== Tryptophan and indole metabolites in conditioned medium of human SUM159PT breast cancer cells carrying an empty vector ==

SUM159PT is a triple-negative breast cancer cell line. Here it was stably transduced with an empty lentiviral vector, the control for a line overexpressing tryptophan 2,3-dioxygenase 2 (TDO2), and grown in serum- and insulin-supplemented Ham's F12 without a medium change. The spent medium was then profiled with a targeted panel of tryptophan catabolites from the kynurenine, indole and serotonin branches.

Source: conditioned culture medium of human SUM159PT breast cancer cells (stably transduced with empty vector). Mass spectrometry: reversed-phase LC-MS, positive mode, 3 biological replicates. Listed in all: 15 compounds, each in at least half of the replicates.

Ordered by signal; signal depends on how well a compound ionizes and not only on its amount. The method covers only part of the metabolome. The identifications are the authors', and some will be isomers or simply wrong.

Tryptophan; Picolinic acid; 6-Hydroxykynurenic acid; Indolepyruvic acid; Indole; Kynurenine; Anthranilic acid; 5-Oxohex-2-enedioic acid; 2-Aminomuconic acid; Indole-3-acetaldehyde; 5-Hydroxyindoleacetic acid; Tryptophanamide; Indole-3-acetic acid; 3-Methyldioxyindole; Quinolinic acid: detected in 2 of 3.

Tryptophan far exceeds every other compound, which fits a medium that supplies it as an essential amino acid. Most of the rest are its breakdown products, including kynurenine, picolinic acid and anthranilic acid.